## Rcd5, GH01794p in Drosophila melanogaster

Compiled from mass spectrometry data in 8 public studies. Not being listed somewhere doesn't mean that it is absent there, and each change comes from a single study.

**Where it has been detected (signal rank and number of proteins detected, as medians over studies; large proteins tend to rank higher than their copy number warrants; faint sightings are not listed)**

  S2R+ cells  #1300 of 4200 (1 study)
  head  #4100 of 6200 (2 studies, 3500 to 4600)

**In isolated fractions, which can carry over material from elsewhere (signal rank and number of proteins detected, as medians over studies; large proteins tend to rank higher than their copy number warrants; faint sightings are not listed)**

  embryo, nuclear matrix  #320 of 1300 (1 study)
  Kc167 cells, nucleus  #880 of 3600 (1 study)
  embryo, nucleus  #1100 of 3600 (1 study)

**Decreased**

  P. entomophila infection (16 h) vs uninfected, in dissected guts of adult male Drosophila melanogaster: 1.5-fold (n=5)
  P. entomophila infection (16 h) vs uninfected, in dissected guts of adult female Drosophila melanogaster: quantified only in female uninfected (n=5)

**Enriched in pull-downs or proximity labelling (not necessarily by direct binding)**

  hangover-FLAG anti-FLAG IP vs untagged control anti-FLAG IP, in nuclear extracts of Drosophila S2 cells: 210-fold (n=3)
  hangover-GFP anti-GFP IP vs untagged control anti-GFP IP, in nuclear extracts of Drosophila S2 cells: 250-fold (n=3)